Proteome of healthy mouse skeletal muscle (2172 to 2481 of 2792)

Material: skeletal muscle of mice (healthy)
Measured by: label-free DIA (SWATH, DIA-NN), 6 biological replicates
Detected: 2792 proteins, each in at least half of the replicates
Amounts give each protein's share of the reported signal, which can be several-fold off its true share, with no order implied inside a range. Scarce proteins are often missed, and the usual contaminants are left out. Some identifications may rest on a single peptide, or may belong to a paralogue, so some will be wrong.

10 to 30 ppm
A1bg (Alpha-1B-glycoprotein); Ace (Angiotensin-converting enzyme); Actl6a (Actin-like protein 6A); Actr1b (Beta-centractin); Adi1 (Acireductone dioxygenase); Adprs (ADP-ribosylhydrolase ARH3); Ap1s2 (AP-1 complex subunit sigma-2); Ap3b1 (AP-3 complex subunit beta-1); Apoa2 (Apolipoprotein A-II); Apod (Apolipoprotein D); Arhgdib (Rho GDP-dissociation inhibitor 2); Arpc1a (Actin-related protein 2/3 complex subunit 1A); Atg7 (Ubiquitin-like modifier-activating enzyme ATG7); Atp6v1c1 (V-type proton ATPase subunit C 1); Atpaf2 (ATP synthase mitochondrial F1 complex assembly factor 2); AW551984 (Expressed sequence AW551984); Babam1 (BRISC and BRCA1-A complex member 1); Babam2 (BRISC and BRCA1-A complex member 2); Bag1 (BAG family molecular chaperone regulator 1); Bag2 (BAG family molecular chaperone regulator 2); Bak1 (Bcl-2 homologous antagonist/killer); Bhmt (Betaine--homocysteine S-methyltransferase 1); Brcc3 (Lys-63-specific deubiquitinase BRCC36); Cav2 (Caveolin-2); Cbx3 (Chromobox protein homolog 3).
Cd151 (CD151 antigen); Cd34 (Hematopoietic progenitor cell antigen CD34); Cd47 (Leukocyte surface antigen CD47); Cdk5 (Cyclin-dependent kinase 5); Cert1 (Ceramide transfer protein); Chmp2b (Charged multivesicular body protein 2b); Clcn1 (Chloride channel protein 1); Cnep1r1 (Nuclear envelope phosphatase-regulatory subunit 1); Cnp (2',3'-cyclic-nucleotide 3'-phosphodiesterase); Cope (Coatomer subunit epsilon); Copg2 (Coatomer subunit gamma-2); Copz1 (Coatomer subunit zeta-1); Coro1b (Coronin-1B); Cox6a1 (Cytochrome c oxidase subunit 6A1, mitochondrial); Creg1 (Protein CREG1); Creld1 (Protein disulfide isomerase Creld1); Crip2 (Cysteine-rich protein 2); Ctsa (Lysosomal protective protein); Cttn (Src substrate cortactin); Cygb (Cytoglobin); Cyp27a1 (Sterol 26-hydroxylase, mitochondrial); Dab2 (Disabled homolog 2); Dap3 (Small ribosomal subunit protein mS29); Dctn4 (Dynactin subunit 4); Dctn5 (Dynactin subunit 5).
Dhodh (Dihydroorotate dehydrogenase (quinone), mitochondrial); Dhrs11 (Dehydrogenase/reductase SDR family member 11); Dhx15 (ATP-dependent RNA helicase DHX15); Dmac2l (ATP synthase subunit s, mitochondrial); Dnajc7 (DnaJ homolog subfamily C member 7); Dnm3 (Dynamin-3); Dusp28 (Dual specificity phosphatase 28); Eif2b1 (Translation initiation factor eIF2B subunit alpha); Eif2b2 (Translation initiation factor eIF2B subunit beta); Eif2b3 (Eukaryotic translation initiation factor 2B, subunit 3); Emc8 (ER membrane protein complex subunit 8); Enpp4 (Bis(5'-adenosyl)-triphosphatase enpp4); Fahd1 (Oxaloacetate tautomerase FAHD1, mitochondrial); FAM120A (Constitutive coactivator of PPAR-gamma-like protein 1); Fbxo6 (F-box only protein 6); Fkbp9 (Peptidyl-prolyl cis-trans isomerase FKBP9); Galk1 (Galactokinase); Galk2 (N-acetylgalactosamine kinase); Gcn1 (Stalled ribosome sensor GCN1); Get4 (Golgi to ER traffic protein 4 homolog); Gfm2 (Ribosome-releasing factor 2, mitochondrial); Gns (N-acetylglucosamine-6-sulfatase); Gorasp2 (Golgi reassembly-stacking protein 2); Gpaa1 (GPI-anchor transamidase component GPAA1); Gtpbp1 (GTP-binding protein 1).
Hdhd5 (Haloacid dehalogenase-like hydrolase domain-containing 5); Hnmt (Histamine N-methyltransferase); Hp (Haptoglobin); Hprt1 (Hypoxanthine-guanine phosphoribosyltransferase); Hsd11b1 (11-beta-hydroxysteroid dehydrogenase 1); Hsdl2 (Hydroxysteroid dehydrogenase-like protein 2); Iba57 (Iron-sulfur cluster assembly factor IBA57, mitochondrial); Igbp1 (Immunoglobulin-binding protein 1); Ilf2 (Interleukin enhancer-binding factor 2); Inhca (Inhibitor of carbonic anhydrase); Iqgap1 (Ras GTPase-activating-like protein IQGAP1); Iscu (Iron-sulfur cluster assembly enzyme ISCU); Itga1 (Integrin alpha-1); Itga6 (Integrin alpha-6); Itsn1 (Intersectin-1); Jup (Junction plakoglobin); Kank2 (KN motif and ankyrin repeat domain-containing protein 2); Kcna7 (Potassium voltage-gated channel subfamily A member 7); Kctd12 (BTB/POZ domain-containing protein KCTD12); Khsrp (Far upstream element-binding protein 2); Kif1c (Kinesin-like protein KIF1C); Klc1 (Kinesin light chain 1); Lamtor3 (Ragulator complex protein LAMTOR3); Limch1 (LIM and calponin homology domains-containing protein 1); Lmf2 (Lipase maturation factor 2).
Lrrfip1 (Leucine-rich repeat flightless-interacting protein 1); Map7d1 (MAP7 domain-containing protein 1); Marcks (Myristoylated alanine-rich C-kinase substrate); Mbl2 (Mannose-binding protein C); Mbnl1 (Muscleblind-like protein 1); Mff (Mitochondrial fission factor); Mix23 (Protein MIX23); Mrpl37 (Large ribosomal subunit protein mL37); Mrpl38 (Large ribosomal subunit protein mL38); Mrpl44 (Large ribosomal subunit protein mL44); Mrpl47 (Large ribosomal subunit protein uL29m); Mrps14 (Small ribosomal subunit protein uS14m); Mrps15 (Small ribosomal subunit protein uS15m); Mrps34 (Small ribosomal subunit protein mS34); Mrps35 (Small ribosomal subunit protein mS35); Mrps7 (Small ribosomal subunit protein uS7m); Mstn (Growth/differentiation factor 8); Mtfp1 (Mitochondrial fission process protein 1); Mtpn (Myotrophin); Myl6 (Myosin light polypeptide 6); Nhlrc2 (NHL repeat-containing protein 2); Nmral1 (NmrA-like family domain-containing protein 1); Nras (GTPase NRas); Nt5c (5'(3')-deoxyribonucleotidase, cytosolic type); Nudt16 (U8 snoRNA-decapping enzyme).
Oxsm (3-oxoacyl-[acyl-carrier-protein] synthase, mitochondrial); P4ha1 (Prolyl 4-hydroxylase subunit alpha-1); Paip1 (Polyadenylate-binding protein-interacting protein 1); Parp1 (Poly [ADP-ribose] polymerase 1); Parvb (Beta-parvin); Pbdc1 (Protein PBDC1); Pcnp (PEST proteolytic signal-containing nuclear protein); Pcolce (Procollagen C-endopeptidase enhancer 1); Pdk1 ([Pyruvate dehydrogenase (acetyl-transferring)] kinase isozyme 1, mitochondrial); Pdk4 ([Pyruvate dehydrogenase (acetyl-transferring)] kinase isozyme 4, mitochondrial); Pef1 (Peflin); Pggt1b (Geranylgeranyl transferase type-1 subunit beta); Phgdh (D-3-phosphoglycerate dehydrogenase); Pin1 (Peptidyl-prolyl cis-trans isomerase NIMA-interacting 1); Plod3 (Multifunctional procollagen lysine hydroxylase and glycosyltransferase LH3); Plp2 (Proteolipid protein 2); Pm20d2 (Xaa-Arg dipeptidase); Ppat (Amidophosphoribosyltransferase); Ppm1f (Protein phosphatase 1F); Prnp (Major prion protein); Prpf8 (Pre-mRNA-processing-splicing factor 8); Ptcd3 (Small ribosomal subunit protein mS39); Ptdss2 (Phosphatidylserine synthase 2); Ptpn1 (Tyrosine-protein phosphatase non-receptor type 1); Ptrh2 (Peptidyl-tRNA hydrolase 2, mitochondrial).
Puf60 (Poly(U)-binding-splicing factor PUF60); Pxn (Paxillin); Q8VE95 (UPF0598 protein C8orf82 homolog); Rab22a (Ras-related protein Rab-22A); Rala (Ras-related protein Ral-A); Rangap1 (Ran GTPase-activating protein 1); Rcn3 (Reticulocalbin-3); Rpa1 (Replication protein A 70 kDa DNA-binding subunit); Rprd1b (Regulation of nuclear pre-mRNA domain-containing protein 1B); Rrm1 (Ribonucleoside-diphosphate reductase large subunit); S100a10 (Protein S100-A10); S100a11 (Protein S100-A11); S100a13 (Protein S100-A13); Safb (Scaffold attachment factor B1); Sar1a (Small COPII coat GTPase SAR1A); Scarb2 (Lysosome membrane protein 2); Scfd1 (Sec1 family domain-containing protein 1); Sec61a2 (Protein transport protein Sec61 subunit alpha isoform 2); Sec61g (Protein transport protein Sec61 subunit gamma); Sec63 (Translocation protein SEC63 homolog); Setd3 (Actin-histidine N-methyltransferase); Sf1 (Splicing factor 1); Slc25a10 (Mitochondrial dicarboxylate carrier); Slc25a24 (Mitochondrial adenyl nucleotide antiporter SLC25A24); Smc3 (Structural maintenance of chromosomes protein 3).
Snrpf (Small nuclear ribonucleoprotein F); Snx27 (Sorting nexin-27); Srsf5 (Serine/arginine-rich splicing factor 5); Sts (Steryl-sulfatase); Tbc1d15 (TBC1 domain family member 15); Thnsl2 (Threonine synthase-like 2); Tkfc (Triokinase/FMN cyclase); Tm9sf2 (Transmembrane 9 superfamily member 2); Tm9sf3 (Transmembrane 9 superfamily member 3); Tmem143 (Transmembrane protein 143); Tmem167a (Protein kish-A); Tmem65 (Transmembrane protein 65); Tollip (Toll-interacting protein); Tomm22 (Mitochondrial import receptor subunit TOM22 homolog); Tra2b (Transformer-2 protein homolog beta); Trim16 (Tripartite motif-containing protein 16); Trnt1 (CCA tRNA nucleotidyltransferase 1, mitochondrial); Txn2 (Thioredoxin, mitochondrial); Txnrd2 (Thioredoxin reductase 2, mitochondrial); U2af2 (Splicing factor U2AF 65 kDa subunit); Uba5 (Ubiquitin-like modifier-activating enzyme 5); Uba6 (Ubiquitin-like modifier-activating enzyme 6); Ubap2 (Ubiquitin-associated protein 2); Ube2f (NEDD8-conjugating enzyme UBE2F); Ube2h (Ubiquitin-conjugating enzyme E2 H).
Ube3c (Ubiquitin-protein ligase E3C); Ubqln1 (Ubiquilin-1); Uckl1 (Uridine-cytidine kinase-like 1); Umps (Uridine 5'-monophosphate synthase); Uqcr11 (Cytochrome b-c1 complex subunit 10); Wbp2 (WW domain-binding protein 2); Xirp1 (Xin actin-binding repeat-containing protein 1); Yipf7 (Protein YIPF7); Zyx (Zyxin).

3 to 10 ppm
Aacs (Acetoacetyl-CoA synthetase); Aamp (Angio-associated migratory protein); Abi3bp (ABI family member 3 binding protein); Ak5 (Adenylate kinase isoenzyme 5); Akt2 (RAC-beta serine/threonine-protein kinase); Amacr (Alpha-methylacyl-CoA racemase); Arhgef7 (Rho guanine nucleotide exchange factor 7); Asah1 (Acid ceramidase); Atp6v0d1 (V-type proton ATPase subunit d 1); Atxn2 (Ataxin-2); B3galnt2 (UDP-GalNAc:beta-1,3-N-acetylgalactosaminyltransferase 2); Bdh1 (D-beta-hydroxybutyrate dehydrogenase, mitochondrial).
Cab39l (Calcium-binding protein 39-like); Carns1 (Carnosine synthase 1); Chd4 (Chromodomain-helicase-DNA-binding protein 4); Chp1 (Calcineurin B homologous protein 1); Ckap5 (Cytoskeleton-associated protein 5); Coasy (Bifunctional coenzyme A synthase); Commd2 (COMM domain-containing protein 2); Copz2 (Coatomer subunit zeta-2); Crip1 (Cysteine-rich protein 1); Cyp2e1 (Cytochrome P450 2E1); Dctn6 (Dynactin subunit 6); Ddx17 (Probable ATP-dependent RNA helicase DDX17).
Ddx42 (ATP-dependent RNA helicase DDX42); Dek (Protein DEK); Deptor (DEP domain-containing mTOR-interacting protein); Dkc1 (H/ACA ribonucleoprotein complex subunit DKC1); Dnaja1 (DnaJ homolog subfamily A member 1); Dnajb6 (DnaJ homolog subfamily B member 6); Dnajc25 (DnaJ homolog subfamily C member 25); Efhd2 (EF-hand domain-containing protein D2); Egfr (Epidermal growth factor receptor); Eipr1 (EARP and GARP complex-interacting protein 1); Elp1 (Elongator complex protein 1); Emd (Emerin).
Epm2aip1 (EPM2A-interacting protein 1); Fadd (FAS-associated death domain protein); Fbln5 (Fibulin-5); Gar1 (H/ACA ribonucleoprotein complex subunit 1); Gbf1 (Golgi-specific brefeldin A-resistance guanine nucleotide exchange factor 1); Guk1 (Guanylate kinase); Hacd3 (Very-long-chain (3R)-3-hydroxyacyl-CoA dehydratase 3); Herc4 (Probable E3 ubiquitin-protein ligase HERC4); Hmbs (Porphobilinogen deaminase); Hnrnpa0 (Heterogeneous nuclear ribonucleoprotein A0); Hnrnpul1 (Heterogeneous nuclear ribonucleoprotein U-like protein 1); Htra2 (Serine protease HTRA2, mitochondrial).
Lgmn (Legumain); Lsm12 (Protein LSM12); Lsm3 (U6 snRNA-associated Sm-like protein LSm3); Luc7l2 (Putative RNA-binding protein Luc7-like 2); Mgl2 (Macrophage galactose N-acetyl-galactosamine specific lectin 2); Mrpl17 (Large ribosomal subunit protein bL17m); Mrpl39 (Large ribosomal subunit protein mL39); Mrpl4 (Large ribosomal subunit protein uL4m); Mrpl53 (Large ribosomal subunit protein mL53); Mrps23 (Small ribosomal subunit protein mS23); Mrps27 (Small ribosomal subunit protein mS27); Mup2 (Major urinary protein 2).
Myoc (Myocilin); Naga (Alpha-N-acetylgalactosaminidase); Nck1 (SH2/SH3 adapter protein Nck1); Ncstn (Nicastrin); Ndufv3 (NADH dehydrogenase [ubiquinone] flavoprotein 3, mitochondrial); Niban1 (Protein Niban 1); Npl (N-acetylneuraminate lyase); Nrbp1 (Nuclear receptor-binding protein); Nxn (Nucleoredoxin); Pfdn4 (Prefoldin subunit 4); Pfkl (ATP-dependent 6-phosphofructokinase, liver type); Pgam5 (Serine/threonine-protein phosphatase PGAM5, mitochondrial).
Pgrmc1 (Membrane-associated progesterone receptor component 1); Pip4k2b (Phosphatidylinositol 5-phosphate 4-kinase type-2 beta); Pla2g7 (Platelet-activating factor acetylhydrolase); Pnkp (Bifunctional polynucleotide phosphatase/kinase); Ppih (Peptidyl-prolyl cis-trans isomerase H); Ppp1r11 (E3 ubiquitin-protein ligase PPP1R11); Prpf4 (U4/U6 small nuclear ribonucleoprotein Prp4); Prrc1 (Protein PRRC1); Psph (Phosphoserine phosphatase); Pycr3 (Pyrroline-5-carboxylate reductase 3); Raly (RNA-binding protein Raly); Rbbp7 (Histone-binding protein RBBP7).
Rfk (Riboflavin kinase); Rhot2 (Mitochondrial Rho GTPase 2); Rnase4 (Ribonuclease 4); Rufy1 (RUN and FYVE domain-containing protein 1); Sec24b (Sec24 related gene family, member B (S. cerevisiae)); Septin5 (Septin-5); Septin9 (Septin-9); Snx9 (Sorting nexin-9); Sorbs3 (Vinexin); Stk24 (Serine/threonine-protein kinase 24); Tars2 (Threonine--tRNA ligase, mitochondrial); Them6 (Protein THEM6).
Tor1b (Torsin-1B); Tpm3-rs7 (Tropomyosin 3, related sequence 7); Ube2g1 (Ubiquitin-conjugating enzyme E2 G1); Uros (Uroporphyrinogen-III synthase); Zfp871 (Zinc finger protein 871).